## zig-1, Zwei Ig domain protein zig-1, Caenorhabditis elegans [G5EGI7]

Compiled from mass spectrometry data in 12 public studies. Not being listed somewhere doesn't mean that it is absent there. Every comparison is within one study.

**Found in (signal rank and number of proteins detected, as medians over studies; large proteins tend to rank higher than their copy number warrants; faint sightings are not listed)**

  L4 larva: #1500 of 6000 (1 study)
  whole body: #1500 of 5200 (5 studies, 620 to 2800)
  dauer larva: #1400 of 3100 (1 study)
  whole organism: #2100 of 4200 (2 studies, 1700 to 2500)
  whole animal: #2900 of 5500 (2 studies, 2700 to 3200)
  young adult: #3100 of 5400 (1 study)

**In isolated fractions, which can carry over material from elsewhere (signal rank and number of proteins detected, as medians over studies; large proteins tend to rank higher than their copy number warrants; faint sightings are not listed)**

  L4 larva, mitochondria: #1400 of 5900 (1 study)

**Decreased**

  L3 larvae (exiting dauer) vs dauer larvae [whole daf-2(e1370) mutant Caenorhabditis elegans larvae]: 4.7× (n=3)
  added Sip1 vs no added chaperone [insoluble fraction of lysate from non-synchronized hsp-17 deletion Caenorhabditis elegans heated at 37 °C]: 2.4× (n=4)